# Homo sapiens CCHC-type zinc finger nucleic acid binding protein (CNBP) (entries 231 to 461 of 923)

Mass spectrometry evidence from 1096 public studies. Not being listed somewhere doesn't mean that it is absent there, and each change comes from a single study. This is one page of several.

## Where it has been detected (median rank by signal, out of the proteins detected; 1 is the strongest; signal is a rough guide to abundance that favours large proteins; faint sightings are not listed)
* mesenchymal stem cells  #1200 of 6300 (3 studies, 460 to 4000)
* PeTa cells  #960 of 3700 (1 study)
* SW48 cells  #920 of 3400 (1 study)
* OPM-2 cells  #1400 of 8100 (1 study)
* fibroblasts (Homo sapiens with Murine respirovirus)  #1400 of 7300 (1 study)
* synovial fibroblasts  #1000 of 4100 (2 studies, 420 to 1600)
* Ishikawa cells  #1200 of 5400 (2 studies, 450 to 1900)
* left atrium  #1200 of 5300 (1 study)
* tumor interstitial fluid  #760 of 2200 (1 study)
* CD34+ bone marrow cells  #1000 of 4100 (1 study)
* neurons  #1200 of 5800 (1 study)
* dermal fibroblasts  #1200 of 5700 (7 studies, 610 to 3600)
* thoracic aorta  #1300 of 6800 (1 study)
* A375 cells  #1200 of 5600 (12 studies, middle half 810 to 1400)
* dental pulp stem cells  #1100 of 4400 (1 study)
* bone marrow mesenchymal progenitor cells  #950 of 3500 (1 study)
* MKL-1 cells (Homo sapiens with Merkel cell polyomavirus)  #1000 of 3900 (1 study)
* Patu-T cells  #860 of 2800 (1 study)
* mesangial cells  #1400 of 6800 (1 study)
* MCF-7 cells  #1100 of 4600 (28 studies, middle half 660 to 2200)
* cardiac organoids  #1200 of 5200 (2 studies, 770 to 1600)
* C-33 A cells  #610 of 1400 (1 study)
* A549 cells (Homo sapiens with Human adenovirus C serotype 5)  #1200 of 5600 (1 study)
* midbrain organoids  #1300 of 6300 (1 study)
* ovarian clear cell carcinoma cells  #1300 of 6100 (1 study)
* Caki-2 cells  #750 of 2100 (2 studies, 630 to 880)
* THP-1 cells (Homo sapiens with Mycobacterium marinum)  #910 of 3100 (1 study)
* HFE145 cells  #810 of 2400 (1 study)
* iPSC-derived dopaminergic neurons  #1600 of 8800 (1 study)
* HEK293 cells  #1300 of 5700 (44 studies, middle half 680 to 2400)
* HPNE cells  #1200 of 4900 (1 study)
* RPTEC/TERT1 cells  #960 of 3300 (2 studies, 630 to 1300)
* SW480 cells  #1300 of 6400 (6 studies, 740 to 2900)
* uterine fluid  #820 of 2400 (1 study)
* CD8+ CAR-T cells  #1300 of 6400 (1 study)
* SNU-C5 cells (Homo sapiens with Escherichia coli)  #1600 of 9100 (1 study)
* GSC456 glioblastoma stem cells  #1400 of 7000 (1 study)
* A549 cells  #1300 of 6300 (26 studies, middle half 840 to 1800)
* brain microvascular endothelial cells  #1200 of 4900 (5 studies, 600 to 2300)
* left ventricle  #1200 of 5000 (3 studies, 850 to 1400)
* A549-ACE2 cells (Homo sapiens with Severe acute respiratory syndrome-related coronavirus)  #1300 of 5700 (1 study)
* cultured cancer cells  #1500 of 8300 (1 study)
* articular chondrocytes  #1400 of 7200 (1 study)
* HEK293T cells (Homo sapiens with Human immunodeficiency virus 1)  #500 of 880 (1 study)
* Flp-In 293 cells  #1500 of 7700 (1 study)
* THP-1 cells  #1100 of 4400 (15 studies, middle half 700 to 2200)
* HPB-ALL cells  #980 of 3200 (1 study)
* NCM460 cells  #630 of 1300 (1 study)
* Hs 578T cells  #1300 of 5800 (1 study)
* melanoma  #1500 of 7300 (3 studies, 1000 to 3600)
* skin fibroblasts  #1100 of 4100 (5 studies, 350 to 2400)
* MCF10A cells  #1200 of 4500 (8 studies, middle half 830 to 1800)
* OVCAR-3 cells  #1500 of 7300 (3 studies, 220 to 3000)
* K029A cells  #1400 of 6600 (1 study)
* germinal vesicle oocytes  #1400 of 6000 (1 study)
* JJN-3 cells  #1600 of 8400 (1 study)
* acute myeloid leukemia cells  #1200 of 4300 (1 study)
* RT-112 cells  #890 of 2600 (1 study)
* PEER cells  #1000 of 3400 (1 study)
* prostate  #890 of 2500 (2 studies, 730 to 1000)
* DKFZ-BT66 cells  #1300 of 5700 (1 study)
* colon cancer cells  #1400 of 6100 (1 study)
* NBL-S cells  #1100 of 3900 (1 study)
* pancreatic neuroendocrine neoplasm  #1500 of 7000 (1 study)
* LUHMES cells  #1200 of 4700 (2 studies, 280 to 2200)
* ovarian tumor  #1500 of 7300 (3 studies, 910 to 1600)
* right atrium  #1300 of 5200 (2 studies)
* HaCaT cells (Homo sapiens with Human alphaherpesvirus 1)  #1400 of 5800 (1 study)
* HepG2 cells  #1400 of 6000 (20 studies, middle half 990 to 2400)
* HLE-B3 cells  #1200 of 4600 (1 study)
* keratinocytes  #1200 of 4100 (4 studies, 680 to 2600)
* CD8+ T cells  #840 of 2100 (2 studies, 180 to 1500)
* H226 cells  #1000 of 3100 (1 study)
* KARPAS-45 cells  #1100 of 3400 (1 study)
* Huh7 cells  #1500 of 7000 (12 studies, middle half 800 to 2200)
* amniotic fluid cells  #950 of 2700 (1 study)
* luminal progenitor cells  #1400 of 5800 (1 study)
* HFFF2 cells (Homo sapiens with Human betaherpesvirus 5)  #1500 of 6800 (1 study)
* Huh7 cells (Homo sapiens with Dengue virus)  #780 of 1800 (1 study)
* MKN cells  #870 of 2200 (1 study)
* OECM-1 cells  #1500 of 6700 (1 study)
* SK-MEL-28 cells  #1600 of 7000 (2 studies, 1500 to 1600)
* cerebral organoids  #1400 of 5400 (7 studies, 630 to 4300)
* iPSC-derived cardiomyocytes  #1500 of 6300 (4 studies, 740 to 3800)
* pericytes  #1500 of 6500 (1 study)
* neural stem cell spheroids  #970 of 2600 (1 study)
* embryonic stem cells  #1700 of 8100 (4 studies, 240 to 2900)
* memory T cells  #1400 of 5500 (1 study)
* HPAF-II cells  #1200 of 3800 (2 studies, 640 to 1700)
* SUP-T1 cells  #990 of 2700 (2 studies, 710 to 1300)
* HUVEC  #1500 of 6300 (6 studies, 610 to 4300)
* brain endothelial cells  #1800 of 8500 (1 study)
* H292 cells  #780 of 1700 (1 study)
* Hs 766T cells  #940 of 2400 (2 studies, 870 to 1000)
* patient-derived glioblastoma cells  #1200 of 4100 (1 study)
* WM239A cells  #1600 of 7200 (1 study)
* visceral adipose tissue  #760 of 1600 (1 study)
* internal thoracic artery endothelial cells  #1100 of 3000 (1 study)
* endothelial cells  #1300 of 4300 (1 study)
* diffuse intrinsic pontine glioma cells  #1200 of 3800 (1 study)
* naive pluripotent stem cells  #1300 of 4300 (1 study)
* pancreatic islets  #1200 of 4100 (2 studies, 760 to 1700)
* CFPAC-1 cells  #900 of 2200 (2 studies, 710 to 1100)
* glioblastoma cells  #1200 of 3600 (5 studies, 810 to 1600)
* iPSC-derived neuronal cells  #1700 of 7600 (1 study)
* LOUCY cells  #1200 of 3600 (1 study)
* iPSC-derived midbrain dopaminergic neurons  #1600 of 6800 (2 studies, 1300 to 1900)
* bone marrow mesenchymal stromal cells  #1500 of 5800 (1 study)
* Expi293F cells  #1100 of 3400 (1 study)
* breast  #1500 of 5900 (1 study)
* aortic valve  #1200 of 3800 (1 study)
* HPAC cells  #960 of 2400 (3 studies, 820 to 970)
* circulating osteoprogenitor cells  #1100 of 2900 (1 study)
* thymus  #1100 of 3100 (1 study)
* Huh1 cells  #1500 of 5900 (2 studies)
* A1847 cells  #1300 of 4400 (1 study)
* NCI-H2030 cells  #1500 of 5600 (2 studies, 1100 to 1900)
* SNU-423 cells  #1600 of 6600 (1 study)
* MDA-MB-435 cells  #900 of 2000 (1 study)
* adipocytes  #1100 of 3000 (1 study)
* peripheral blood leukemia cells  #1500 of 5600 (3 studies, 1400 to 1500)
* HAP1 cells  #1700 of 7000 (11 studies, middle half 990 to 2100)
* PC-3 cells  #1600 of 6300 (4 studies, 780 to 2800)
* pancreatic cancer cell lines  #1200 of 3500 (1 study)
* NCH82 cells  #1000 of 2600 (1 study)
* podocytes  #1100 of 2900 (1 study)
* 1411H cells  #930 of 2100 (1 study)
* D283 Med cells  #2000 of 9600 (1 study)
* monocytes  #1300 of 3900 (1 study)
* 143B cells  #1400 of 4500 (1 study)
* tear fluid and conjunctival cells  #680 of 1100 (1 study)
* reticulocytes  #700 of 1200 (1 study)
* liver spheroids  #1600 of 5900 (1 study)
* esophagus  #1300 of 4100 (2 studies, 310 to 2300)
* MM.1S cells  #1600 of 5900 (7 studies, 460 to 2200)
* dorsolateral prefrontal cortex  #1100 of 2800 (1 study)
* Capan-2 cells  #1000 of 2400 (3 studies, 700 to 1800)
* lymph node perfusate  #800 of 1500 (1 study)
* UPMD2 cells  #1200 of 3200 (1 study)
* intrahepatic cholangiocarcinoma cell lines  #1100 of 2700 (1 study)
* proximal colon  #820 of 1600 (1 study)
* chronic lymphocytic leukemia cells  #1300 of 3600 (2 studies, 1000 to 1500)
* iPS cells  #1200 of 3300 (4 studies, 1100 to 1600)
* urothelial cells  #1800 of 7500 (1 study)
* MDA-MB-468 cells  #1600 of 5600 (5 studies, 860 to 1700)
* microglia  #1800 of 7200 (1 study)
* SET-2 cells  #1600 of 5900 (1 study)
* peripheral blood AML blasts  #1600 of 5500 (1 study)
* umbilical cord blood  #990 of 2200 (1 study)
* Tig120 fibroblasts  #1300 of 3500 (1 study)
* NUGC-4 cells  #1000 of 2300 (1 study)
* Ewing sarcoma xenograft tumors (Homo sapiens with Mus musculus)  #1600 of 5600 (1 study)
* LP-1 cells  #1900 of 8100 (1 study)
* distal colon  #850 of 1600 (1 study)
* kidney  #1100 of 2500 (2 studies, 700 to 1500)
* pluripotent stem cell-derived neurons  #1400 of 4100 (1 study)
* enteroids  #1700 of 6300 (1 study)
* A549-hACE2 cells (Homo sapiens with Severe acute respiratory syndrome coronavirus 2)  #1800 of 6700 (1 study)
* lung  #1500 of 4700 (5 studies, 400 to 4600)
* cytotrophoblast progenitor cells  #1200 of 2900 (1 study)
* A549 cells (Homo sapiens with Severe acute respiratory syndrome coronavirus 2)  #1400 of 4100 (4 studies, 670 to 2000)
* lung endothelial cells  #2000 of 8500 (1 study)
* OMM2.5 cells  #1300 of 3400 (1 study)
* HMC3 cells  #2000 of 8100 (2 studies, 1100 to 2800)
* HBEC3-KT cells  #1500 of 4600 (1 study)
* bladder cancer cell lines  #1500 of 4900 (1 study)
* SNU-C5 cells  #2000 of 8000 (1 study)
* embryoid bodies  #1900 of 7200 (1 study)
* astrocytes (Homo sapiens with Human immunodeficiency virus 1 with Severe acute respiratory syndrome coronavirus 2)  #1700 of 5600 (1 study)
* HT-29 cells  #1800 of 6800 (3 studies, 680 to 4000)
* iPSC-derived neural cells  #2000 of 8300 (1 study)
* SW1710 cells  #1100 of 2500 (1 study)
* LN-18 cells  #1100 of 2300 (1 study)
* skin  #1300 of 3200 (8 studies, middle half 720 to 1700)
* U1 cells (Homo sapiens with Human immunodeficiency virus 1)  #1800 of 6400 (1 study)
* astrocytes (Homo sapiens with Severe acute respiratory syndrome coronavirus 2)  #1700 of 5600 (1 study)
* testis  #1000 of 2000 (1 study)
* femoral artery  #1400 of 3600 (1 study)
* epidermis  #970 of 1900 (1 study)
* kidney endothelial cells  #2100 of 8500 (1 study)
* intestinal organoid monolayers (Homo sapiens with microbial community)  #1800 of 6300 (1 study)
* bronchial epithelial cells  #1500 of 4600 (2 studies, 1400 to 1600)
* HaCaT cells  #1200 of 3000 (8 studies, middle half 840 to 1500)
* A549-hACE2 cells  #1900 of 6700 (1 study)
* 22Rv1 cells  #1300 of 3500 (5 studies, 430 to 1800)
* NCI-H292 cells  #1000 of 2000 (1 study)
* MO3.13 cells  #1300 of 3100 (1 study)
* ventricular zone  #1200 of 2600 (1 study)
* bronchial epithelial cells (Homo sapiens with Severe acute respiratory syndrome-related coronavirus)  #1700 of 5400 (1 study)
* Caco-2 cells (Homo sapiens with Severe acute respiratory syndrome coronavirus 2)  #1600 of 5100 (4 studies, 1300 to 3400)
* NUGC cells  #1100 of 2200 (1 study)
* metastatic tumor  #1000 of 2100 (1 study)
* Caco-2 cells  #1500 of 4500 (7 studies, 620 to 2300)
* entorhinal cortex  #1600 of 4800 (1 study)
* heart left ventricle  #1300 of 3100 (3 studies, 740 to 1700)
* epidermal keratinocytes  #800 of 1200 (1 study)
* QH cells  #1400 of 3500 (1 study)
* ovarian carcinoma  #1500 of 4400 (1 study)
* C1R cells  #1100 of 2200 (1 study)
* oral squamous cell carcinoma tissue  #960 of 1700 (1 study)
* dermal interstitial fluid  #840 of 1300 (1 study)
* urothelial cells (Homo sapiens with BK polyomavirus)  #2000 of 7500 (1 study)
* aortic endothelial cells  #2200 of 8600 (1 study)
* HFFF-TERT fibroblasts (Homo sapiens with Vaccinia virus)  #2000 of 6900 (2 studies, 1900 to 2000)
* HFF-1 cells (Homo sapiens with Monkeypox virus)  #1300 of 3000 (1 study)
* colorectal cancer organoid cells  #1600 of 4700 (2 studies, 1000 to 2200)
* blood outgrowth endothelial cells  #2100 of 8300 (1 study)
* subcutaneous adipose tissue  #950 of 1600 (1 study)
* cartilage chondrocytes  #1300 of 3100 (1 study)
* liver endothelial cells  #2200 of 8400 (1 study)
* SCaBER cells  #1700 of 5400 (1 study)
* myotubes  #1700 of 4800 (1 study)
* neuroepithelial stem cells  #1400 of 3200 (1 study)
* RD cells  #2100 of 7700 (2 studies, 370 to 3800)
* low-density neutrophils  #1400 of 3200 (1 study)
* skeletal muscle  #1200 of 2400 (9 studies, middle half 1100 to 1500)
* thyroid  #1100 of 1900 (1 study)
* CD4+CCR6+ T cells  #1700 of 5000 (1 study)
* HFFF-TERT fibroblasts  #2000 of 6900 (2 studies, 2000 to 2100)
* peripheral blood leukocytes  #1500 of 4100 (1 study)
* tumor pericytes  #1800 of 5600 (1 study)
* iPSC-derived retinal pigment epithelium  #2100 of 7600 (1 study)
* SCC-25 cells  #1400 of 3300 (1 study)
* brain organoids (Homo sapiens with Oropouche virus)  #1800 of 5200 (1 study)
* hCMEC/D3 cells  #1800 of 5500 (2 studies, 1700 to 1900)
* gingival fibroblasts (Homo sapiens with Human alphaherpesvirus 1)  #1800 of 5200 (1 study)
* skin organoid epidermis  #2100 of 7100 (1 study)
* colon submucosa/wall  #1400 of 3000 (1 study)
* HSC-6 cells  #1400 of 3200 (1 study)
* endothelial colony forming cells  #2300 of 8300 (1 study)
* skeletal muscle myotubes  #1400 of 3400 (2 studies, 1200 to 1700)